## COL6A1 (Collagen type VI alpha 1 chain), Felis catus

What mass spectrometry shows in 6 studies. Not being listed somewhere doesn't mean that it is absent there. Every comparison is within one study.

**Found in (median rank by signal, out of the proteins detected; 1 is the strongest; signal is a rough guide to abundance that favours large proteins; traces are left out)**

• connective tissue  rank 80 of 1800 (1 study)
• renal medulla  rank 360 of 2400 (1 study)
• blood serum  rank 300 of 1600 (1 study)
• adipose tissue  rank 150 of 350 (1 study)
• oocytes  rank 550 of 3200 (1 study)
• heart  rank 280 of 530 (1 study)
• renal cortex  rank 1000 of 2600 (1 study)
• skeletal muscle  rank 950 of 2100 (1 study)

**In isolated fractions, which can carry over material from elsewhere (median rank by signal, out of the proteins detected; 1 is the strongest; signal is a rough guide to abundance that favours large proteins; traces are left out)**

• kidney, amyloid fibril extract  rank 16 of 390 (1 study)